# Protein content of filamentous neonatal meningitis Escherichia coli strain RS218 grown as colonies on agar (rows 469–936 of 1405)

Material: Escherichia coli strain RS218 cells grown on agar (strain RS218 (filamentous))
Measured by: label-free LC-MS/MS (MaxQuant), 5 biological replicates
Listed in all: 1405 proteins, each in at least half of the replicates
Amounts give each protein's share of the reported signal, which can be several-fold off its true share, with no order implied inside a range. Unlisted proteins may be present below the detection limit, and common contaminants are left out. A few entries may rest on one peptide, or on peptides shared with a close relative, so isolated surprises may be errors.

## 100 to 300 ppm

| symbol | name |
| --- | --- |
| A2J79_001048 | GAF domain-containing protein |
| accD | Acetyl-coenzyme A carboxylase carboxyl transferase subunit beta |
| actP | Cation/acetate symporter ActP |
| anmK | Anhydro-N-acetylmuramic acid kinase |
| argE_2 | Acetylornithine deacetylase |
| argI | Ornithine carbamoyltransferase |
| arnB | UDP-4-amino-4-deoxy-L-arabinose--oxoglutarate aminotransferase |
| aroA | 3-phosphoshikimate 1-carboxyvinyltransferase |
| aroB | 3-dehydroquinate synthase |
| aroE | Shikimate dehydrogenase (NADP(+)) |
| aroG | Phospho-2-dehydro-3-deoxyheptonate aldolase |
| artI | Arginine transporter subunit periplasmic-binding component of ABC superfamily |
| astB | N-succinylarginine dihydrolase |
| b1680 | Cysteine desulfurase |
| bcsZ | Glucanase |
| bglX | Periplasmic beta-glucosidase |
| bolA | DNA-binding transcriptional regulator BolA |
| btuE | Glutathione peroxidase |
| carA | Carbamoyl-phosphate synthase small chain |
| cdd | Cytidine deaminase |
| CE10_A12 |  |
| chuT | Periplasmic binding protein ChuT |
| clbQ | Thioesterase |
| clpA | ATP-dependent Clp protease ATP-binding subunit ClpA |
| cmoA | tRNA (cmo5U34)-methyltransferase |
| cobB | NAD-dependent protein deacylase |
| creA | Protein CreA |
| cspA | Cold shock protein 7.4 |
| cstA | Carbon starvation protein |
| cueO | Multicopper oxidase CueO |
| cutC | Copper homeostasis protein CutC |
| cyaY | Protein CyaY |
| cydA | Cytochrome BD oxidase subunit I |
| cyoB |  |
| cysM | Cysteine synthase |
| dacA | serine-type D-Ala-D-Ala carboxypeptidase |
| dacC | serine-type D-Ala-D-Ala carboxypeptidase |
| dadA | D-amino acid dehydrogenase |
| damX | Cell division protein DamX |
| dapB | 4-hydroxy-tetrahydrodipicolinate reductase |
| dcd | Deoxycytidine triphosphate deaminase |
| ddlB | D-alanine--D-alanine ligase |
| def | Peptide deformylase |
| degQ | peptidase Do |
| dhaL | Dihydroxyacetone kinase ADP-binding subunit DhaL |
| dusA | tRNA-dihydrouridine synthase |
| ecfF | Protein |
| ECS88_0295 | Xaa-Pro dipeptidyl-peptidase-like domain-containing protein |
| ECS88_0302 | Reductase |
| ECS88_2895 | Uncharacterized protein |
| ECS88_3916 | ShuX-like protein |
| ECS88_4278 | Periplasmic binding protein |
| entA | 2,3-dihydro-2,3-dihydroxybenzoate dehydrogenase |
| entE | Enterobactin synthase component E |
| entF | Enterobactin synthase component F |
| erpA | Iron-sulfur cluster insertion protein ErpA |
| fabZ | 3-hydroxyacyl-[acyl-carrier-protein] dehydratase FabZ |
| fadB | Fatty acid oxidation complex subunit alpha |
| fadD | Long-chain-fatty-acid--CoA ligase |
| fbp | Fructose-1,6-bisphosphatase class 1 |
| fdoG | Formate dehydrogenase-O, large subunit |
| fdx | 2Fe-2S ferredoxin |
| fepB | Ferric enterobactin-binding periplasmic protein FepB |
| fldB | Flavodoxin |
| folA | Dihydrofolate reductase |
| folC | Bifunctional protein FolC |
| folD | Bifunctional protein FolD |
| folP | Dihydropteroate synthase |
| folX | Dihydroneopterin triphosphate 2'-epimerase |
| frdB | Succinate dehydrogenase iron-sulfur subunit |
| frsA | Esterase FrsA |
| fruB | Multiphosphoryl transfer protein |
| ftsH | ATP-dependent zinc metalloprotease FtsH |
| ftsY | Signal recognition particle receptor FtsY |
| fucU | L-fucose mutarotase |
| fumC | Fumarate hydratase class II |
| galK | Galactokinase |
| galT | Galactose-1-phosphate uridylyltransferase |
| gcvR | Glycine cleavage system transcriptional repressor |
| gdhA | Glutamate dehydrogenase |
| gidB | Ribosomal RNA small subunit methyltransferase G |
| glcG | GlcG family protein |
| glgB | 1,4-alpha-glucan branching enzyme GlgB |
| glgC | Glucose-1-phosphate adenylyltransferase |
| glk | Glucokinase |
| glnA | Glutamine synthetase |
| glnQ | ATP-binding component of glutamine high-affinity transport system |
| gloA | Lactoylglutathione lyase |
| gloB | Hydroxyacylglutathione hydrolase |
| glyQ | Glycine--tRNA ligase alpha subunit |
| glyS | Glycine--tRNA ligase beta subunit |
| gmhB | D,D-heptose 1,7-bisphosphate phosphatase |
| gntR | HTH-type transcriptional regulator GntR |
| gph | Phosphoglycolate phosphatase |
| gpsA | Glycerol-3-phosphate dehydrogenase |
| gshB | Glutathione synthetase |
| guaB | Inosine-5-monophosphate dehydrogenase |
| gudD | Glucarate dehydratase |
| gyrA | DNA gyrase subunit A |
| hdhA | 7alpha-hydroxysteroid dehydrogenase |
| hemN | Coproporphyrinogen-III oxidase |
| hemX | Uroporphyrinogen III methylase |
| hflC | Modulator of FtsH protease HflC |
| hinT |  |
| hisA | 1-(5-phosphoribosyl)-5-[(5-phosphoribosylamino)methylideneamino] imidazole-4-carboxamide isomerase |
| hisC | Histidinol-phosphate aminotransferase |
| hisD | Histidinol dehydrogenase |
| hisH | Imidazole glycerol phosphate synthase subunit HisH |
| hmp | Flavohemoprotein |
| hpt | Hypoxanthine phosphoribosyltransferase |
| hslU | ATP-dependent protease ATPase subunit HslU |
| ilvD | Dihydroxy-acid dehydratase |
| ilvE | Branched-chain-amino-acid aminotransferase |
| infA | Translation initiation factor IF-1 |
| infB | Translation initiation factor IF-2 |
| ispB | Octaprenyl diphosphate synthase |
| ispD | 2-C-methyl-D-erythritol 4-phosphate cytidylyltransferase |
| kdgK | 2-dehydro-3-deoxygluconokinase |
| kpsD | Polysialic acid transport protein KpsD |
| ldcA | Murein tetrapeptide carboxypeptidase |
| ldhA | 2-hydroxyacid dehydrogenase |
| ligA | DNA ligase |
| livJ | Leucine/isoleucine/valine transporter subunit periplasmic-binding component of ABC superfamily |
| lolB | Outer-membrane lipoprotein LolB |
| lon | Lon protease |
| lptB | Lipopolysaccharide export system ATP-binding protein LptB |
| ltaE | Low specificity L-threonine aldolase |
| mak | Manno(Fructo)kinase |
| malM | Maltose regulon periplasmic protein |
| malP | Alpha-1,4 glucan phosphorylase |
| manX | PTS system mannose-specific EIIAB component |
| mdaB | NADPH:quinone oxidoreductase MdaB |
| mdoG | Glucans biosynthesis protein G |
| menB | 1,4-dihydroxy-2-naphthoyl-CoA synthase |
| metH | Methionine synthase |
| mioC | Protein MioC |
| mipA |  |
| moeA | Molybdopterin molybdenumtransferase |
| mprA |  |
| mtfA | Protein MtfA |
| mtlD | Mannitol-1-phosphate 5-dehydrogenase |
| mukE | Chromosome partition protein MukE |
| murE | UDP-N-acetylmuramoyl-L-alanyl-D-glutamate--2,6-diaminopimelate ligase |
| murF | UDP-N-acetylmuramoyl-tripeptide--D-alanyl-D-alanine ligase |
| nadC | Nicotinate-nucleotide pyrophosphorylase [carboxylating] |
| nagK | N-acetyl-D-glucosamine kinase |
| nagZ | Beta-hexosaminidase |
| nanE | Putative N-acetylmannosamine-6-phosphate 2-epimerase |
| neuC | Polysialic acid biosynthesis protein P7 |
| nfsA | Oxygen-insensitive NADPH nitroreductase |
| nikR | Nickel-responsive regulator |
| nlpA | Lipoprotein |
| nlpD | Murein hydrolase activator NlpD |
| nudE | ADP compounds hydrolase |
| nudF | ADP-ribose pyrophosphatase |
| nuoB | NADH-quinone oxidoreductase subunit B |
| nuoE |  |
| nuoI | NADH-quinone oxidoreductase subunit I |
| nusB | N utilization substance protein B homolog |
| ompR | DNA-binding dual transcriptional regulator OmpR |
| ompW | Outer membrane protein W |
| ompX | Outer membrane protein X |
| oppD | Oligopeptide transporter subunit ATP-binding component of ABC superfamily |
| orn | Oligoribonuclease |
| oxyR | Morphology and auto-aggregation control protein |
| pdxA | 4-hydroxythreonine-4-phosphate dehydrogenase |
| pdxY | Pyridoxamine kinase |
| pepA | Probable cytosol aminopeptidase |
| pepE | Peptidase E |
| pepP | Xaa-Pro aminopeptidase |
| pepT | Peptidase T |
| pflA | Pyruvate formate-lyase-activating enzyme |
| pheS | Phenylalanine--tRNA ligase alpha subunit |
| pheT | Phenylalanine--tRNA ligase beta subunit |
| pntA | NAD(P) transhydrogenase subunit alpha |
| pntB | NAD(P) transhydrogenase subunit beta |
| polA | DNA polymerase I |
| potF | Putrescine-binding periplasmic protein |
| prfA | Peptide chain release factor 1 |
| prfB | Peptide chain release factor 2 |
| prfC | Peptide chain release factor 3 |
| proA | Gamma-glutamyl phosphate reductase |
| proQ | RNA chaperone ProQ |
| psd | Phosphatidylserine decarboxylase proenzyme |
| pstS | Phosphate-binding protein PstS |
| pth | Peptidyl-tRNA hydrolase |
| ptsN | Nitrogen regulatory protein |
| purL | Phosphoribosylformylglycinamidine synthase |
| purN | Phosphoribosylglycinamide formyltransferase |
| putA | Bifunctional protein PutA |
| pyrD | Dihydroorotate dehydrogenase (quinone) |
| qorB |  |
| queC | 7-cyano-7-deazaguanine synthase |
| queF | NADPH-dependent 7-cyano-7-deazaguanine reductase |
| rbsK_2 | Ribokinase |
| rcsB | Transcriptional regulatory protein RcsB |
| rdgC | Recombination-associated protein RdgC |
| recA | Protein RecA |
| rfbD | dTDP-4-dehydrorhamnose reductase |
| rihA | Pyrimidine-specific ribonucleoside hydrolase RihA |
| rimM | Ribosome maturation factor RimM |
| rimN | Threonylcarbamoyl-AMP synthase |
| rlmM | Ribosomal RNA large subunit methyltransferase M |
| rlpA | Endolytic peptidoglycan transglycosylase RlpA |
| rmlB | dTDP-glucose 4,6-dehydratase |
| rnr | Ribonuclease R |
| roxA | 50S ribosomal protein L16 arginine hydroxylase |
| rpe | Ribulose-phosphate 3-epimerase |
| rph | Ribonuclease PH |
| rplB | 50S ribosomal protein L2 |
| rplN | 50S ribosomal protein L14 |
| rplO | 50S ribosomal protein L15 |
| rplP | 50S ribosomal protein L16 |
| rplS | 50S ribosomal protein L19 |
| rplT | 50S ribosomal protein L20 |
| rplV | 50S ribosomal protein L22 |
| rpmA | 50S ribosomal protein L27 |
| rpmC | 50S ribosomal protein L29 |
| rpmF | 50S ribosomal protein L32 |
| rpoD | RNA polymerase sigma factor RpoD |
| rpoE | RNA polymerase sigma factor |
| rpsC | 30S ribosomal protein S3 |
| rpsI | 30S ribosomal protein S9 |
| rpsK | 30S ribosomal protein S11 |
| rpsN | 30S ribosomal protein S14 |
| rpsR | 30S ribosomal protein S18 |
| rpsU | 30S ribosomal protein S21 |
| rseB | Sigma-E factor regulatory protein RseB |
| rsmH | Ribosomal RNA small subunit methyltransferase H |
| rsuA | Pseudouridine synthase |
| sdaA | L-serine dehydratase |
| seqA | Negative modulator of initiation of replication |
| serB | Phosphoserine phosphatase |
| slpA | Peptidyl-prolyl cis-trans isomerase |
| smpA | Outer membrane protein assembly factor BamE |
| speB | Agmatinase |
| sspB | Stringent starvation protein B |
| sufC | Component of SufBCD complex, ATP-binding component of ABC superfamily |
| suhB | Inositol-1-monophosphatase |
| surE | 5/3-nucleotidase SurE |
| tas | Protein tas |
| tatA | Sec-independent protein translocase protein TatA |
| tdk | Thymidine kinase |
| tesA |  |
| thrB | Homoserine kinase |
| thyA | Thymidylate synthase |
| tldD | Metalloprotease TldD |
| tmk | Thymidylate kinase |
| TraT | TraT complement resistance protein |
| trmL | tRNA (cytidine(34)-2-O)-methyltransferase |
| trmU | tRNA-specific 2-thiouridylase MnmA |
| truD | tRNA pseudouridine synthase D |
| trxC | Thioredoxin |
| ugpB | sn-glycerol-3-phosphate-binding periplasmic protein UgpB |
| usg | Semialdehyde dehydrogenase |
| ushA |  |
| uspD | Universal stress protein |
| uxaC | Uronate isomerase |
| xthA | Exodeoxyribonuclease III |
| xylF | D-xylose-binding periplasmic protein |
| yajL | protein deglycase |
| yajO | Aldoketo-oxidoreductase, NADP-binding |
| ybaB | Nucleoid-associated protein YbaB |
| ybbN | Thioredoxin domain-containing protein |
| ybfF | Esterase |
| ybgI | Putative GTP cyclohydrolase 1 type 2 |
| ybgK | Hydrolase subunit |
| ybhB | Kinase inhibitor |
| ybiB | Transferase/phosphorylase |
| ybjI | Phosphatase |
| ybl178 | Acetolactate synthase |
| yccU | CoA-binding protein |
| ycdX | Probable phosphatase YcdX |
| ycdY | Chaperone |
| yceB | Lipoprotein |
| yceD |  |
| yceF | Maf-like protein YceF |
| yceH | UPF0502 protein YceH |
| ycfM | Penicillin-binding protein activator LpoB |
| ycfP | UPF0227 protein YcfP |
| ycgL | Protein YcgL |
| ycgM | Hydrolase |
| ychN | Protein YchN |
| yciO |  |
| ycjG | Dipeptide epimerase |
| ycjY |  |
| ydbC | Aldo/keto reductase, NAD(P)-binding |
| ydcL | Lipoprotein |
| ydgA | GTP-binding protein |
| ydgJ | Oxidoreductase |
| ydhF | Oxidoreductase |
| ydhR | Monooxygenase |
| ydiI | 1,4-dihydroxy-2-naphthoyl-CoA hydrolase |
| yeaK | Multifunctional Ser/Thr-tRNA deacylase ProXp-y |
| yebC | Probable transcriptional regulatory protein YebC |
| yebE | Inner membrane protein |
| yecD | Hydrolase |
| yecG | Universal stress protein |
| yedO | D-cysteine desulfhydrase |
| yedX | 5-hydroxyisourate hydrolase |
| yedY | Sulfoxide reductase catalytic subunit YedY |
| yeeN | Probable transcriptional regulatory protein YeeN |
| yeeZ | Protein YeeZ |
| yeiG | S-formylglutathione hydrolase YeiG |
| yeiN | Pseudouridine-5-phosphate glycosidase |
| yfbT | Phosphatase |
| yfcD | Uncharacterized Nudix hydrolase YfcD |
| yfeY | Putative lipoprotein |
| yffB | Protein YffB |
| yfgM | Ancillary SecYEG translocon subunit |
| yfhQ | tRNA (cytidine/uridine-2-O-)-methyltransferase TrmJ |
| ygaD | Nicotinamide-nucleotide amidohydrolase PncC |
| ygdH | Pyrimidine/purine nucleotide 5'-monophosphate nucleosidase |
| ygdI |  |
| ygdR | Lipoprotein |
| ygeY | Peptidase |
| yggG | Peptidase |
| yggL | DUF469 domain-containing protein |
| yggS | Pyridoxal phosphate homeostasis protein |
| yggV | dITP/XTP pyrophosphatase |
| yghJ | Lipoprotein AcfD-like |
| yghU | S-transferase |
| ygjF | G/U mismatch-specific DNA glycosylase |
| yhhK | PanD regulatory factor |
| yhiR | Ribosomal RNA large subunit methyltransferase J |
| yiaD | Probable lipoprotein YiaD |
| yidR | ATP/GTP-binding protein |
| yieF | Quinone reductase |
| yigI | Medium/long-chain acyl-CoA thioesterase YigI |
| yigL | Pyridoxal phosphate phosphatase YigL |
| yihE | Stress response kinase A |
| yiiM | MOSC domain-containing protein |
| yjaG | Uncharacterized protein YjaG |
| yjeE | tRNA threonylcarbamoyladenosine biosynthesis protein TsaE |
| yjgA | UPF0307 protein YjgA |
| ynjB |  |
| ynjE | Sulfurtransferase |
| yohN | Nickel/cobalt homeostasis protein RcnB |
| yqfB | UPF0267 protein YqfB |
| yqgE | UPF0301 protein YqgE |
| yqhD | Alcohol dehydrogenase, NAD(P)-dependent |
| yqjD | DUF883 domain-containing protein |
| yqjG | S-transferase |
| yrdA |  |
| ytjC | Probable phosphoglycerate mutase GpmB |
| zipA | Cell division protein ZipA homolog |
| znuA | High-affinity zinc uptake system protein ZnuA |

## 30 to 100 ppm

| gene | protein name |
| --- | --- |
| aldB |  |
| allR | HTH-type transcriptional repressor AllR |
| amn | AMP nucleosidase |
| aroL | Shikimate kinase 2 |
| asnA | Aspartate--ammonia ligase |
| avtA |  |
| b1134 | Phosphatase NudJ |
| bioH | Pimeloyl-[acyl-carrier protein] methyl ester esterase |
| C9Z68_13290 | Lipoprotein |
| ccdB |  |
| CE10_A51 |  |
| CE10_A52 |  |
| chbB | PTS system N,N'-diacetylchitobiose-specific EIIB component |
| cII | Repressor protein CII |
| coaD | Phosphopantetheine adenylyltransferase |
| cysE | Serine acetyltransferase |
| cysI | Sulfite reductase [NADPH] hemoprotein beta-component |
| D3C88_33065 | NAD(P)/FAD-dependent oxidoreductase |
| diaA | DnaA initiator-associating protein DiaA |
| dnaJ | Chaperone protein DnaJ |
| dnaN | DNA polymerase III subunit beta |
| dppD | ABC-type dipeptide transporter |
| dsbC | Thiol:disulfide interchange protein |
| ECIAI39_4038 | Cell division protein (Chromosome partitioning ATPase) |
| fadR | Fatty acid metabolism regulator protein |
| fimC | Chaperone protein FimC |
| folE | GTP cyclohydrolase 1 |
| frmB | S-formylglutathione hydrolase FrmB |
| glmM | Phosphoglucosamine mutase |
| glpR_1 | DNA-binding transcriptional repressor GlpR |
| guaC | GMP reductase |
| htpX | Protease HtpX |
| ilvC | Ketol-acid reductoisomerase |
| ilvI | Acetolactate synthase |
| ispG | 4-hydroxy-3-methylbut-2-en-1-yl diphosphate synthase (flavodoxin) |
| ispH | 4-hydroxy-3-methylbut-2-enyl diphosphate reductase |
| kdsC | 3-deoxy-D-manno-octulosonate 8-phosphate phosphatase KdsC |
| leuB | 3-isopropylmalate dehydrogenase |
| lexA | LexA repressor |
| lipA | Lipoyl synthase |
| lpxA | Acyl-[acyl-carrier-protein]--UDP-N-acetylglucosamine O-acyltransferase |
| lysC | Aspartokinase |
| miaB | tRNA-2-methylthio-N(6)-dimethylallyladenosine synthase |
| mltA |  |
| mobA | Molybdenum cofactor guanylyltransferase |
| mreB | Cell shape-determining protein MreB |
| mtlA | PTS system mannitol-specific EIICBA component |
| nagB | Glucosamine-6-phosphate deaminase |
| nagD | Ribonucleotide monophosphatase NagD |
| nanA | N-acetylneuraminate lyase |
| napA | Periplasmic nitrate reductase |
| narP | Nitrate/nitrite response regulator protein NarP |
| ndpA | Nucleoid-associated protein YejK |
| neuA | N-acylneuraminate cytidylyltransferase |
| nikA | Nickel transporter subunit periplasmic-binding component of ABC superfamily |
| oppF | Oligopeptide transporter subunit ATP-binding component of ABC superfamily |
| osmB | Glycine zipper 2TM domain |
| panD | Aspartate 1-decarboxylase |
| pdxK | Pyridoxine kinase |
| phnA |  |
| pqqL | Membrane-associated peptidase |
| prc | Tail-specific protease |
| prmA | Ribosomal protein L11 methyltransferase |
| purB | Adenylosuccinate lyase |
| purK |  |
| putP | Sodium/proline symporter |
| pyrH | Uridylate kinase |
| pyrI | Aspartate carbamoyltransferase regulatory chain |
| rfaE | Bifunctional protein HldE |
| rffE | UDP-N-acetylglucosamine 2-epimerase |
| rho | Transcription termination factor Rho |
| rihC | Non-specific ribonucleoside hydrolase RihC |
| rlmI | Ribosomal RNA large subunit methyltransferase I |
| rluD | Pseudouridine synthase |
| rnb | Exoribonuclease 2 |
| rodZ | Cytoskeleton protein RodZ |
| rof | Protein rof |
| rsmE | Ribosomal RNA small subunit methyltransferase E |
| sdaC | HAAAP family serine/threonine permease |
| secA | Protein translocase subunit SecA |
| smpB | SsrA-binding protein |
| speA | Biosynthetic arginine decarboxylase |
| tbpA | Thiamine-binding periplasmic protein |
| tehB | AdoMet-dependent methyltransferase |
| thiL | Thiamine-monophosphate kinase |
| trpB | Tryptophan synthase beta chain |
| ubiE | Ubiquinone/menaquinone biosynthesis C-methyltransferase UbiE |
| ugpQ | Glycerophosphodiester phosphodiesterase, cytosolic |
| uxaB | Altronate oxidoreductase |
| yaaA | UPF0246 protein YaaA |
| yacF | Cell division protein ZapD |
| yacL | UPF0231 protein YacL |
| ybeD | UPF0250 protein YbeD |
| ybgF | Cell division coordinator CpoB |
| ybgJ | Hydrolase subunit |
| ybiT | Probable ATP-binding protein YbiT |
| yccK | Sulfurtransferase |
| ycfH | DNase |
| yciN | Protein YciN |
| ydcF | DUF218 domain-containing protein |
| ydcH | DUF465 domain-containing protein |
| ydcS | Spermidine/putrescine transporter subunit periplasmic-binding component of ABC superfamily transporter |
| yeaY | Lipoprotein |
| yeaZ | tRNA threonylcarbamoyladenosine biosynthesis protein TsaB |
| yecM | Metal-binding enzyme |
| yedQ | diguanylate cyclase |
| yfjF | UPF0125 protein yfjF |
| yggH | tRNA (guanine-N(7)-)-methyltransferase |
| ygjR |  |
| yheO | DNA-binding transcriptional regulator |
| yhfA | OsmC family protein |
| yhiI | HlyD family secretion protein |
| yibL | Uncharacterized protein YibL |
| yihD | Protein YihD |
| yihI | Der GTPase-activating protein YihI |
| yiiQ | Periplasmic protein |
| yjbR |  |
| yjfH | 23S rRNA (guanosine-2-O-)-methyltransferase RlmB |
| yjiA | GTPase |
| yjjK | Energy-dependent translational throttle protein EttA |
| yliB | Glutathione-binding protein GsiB |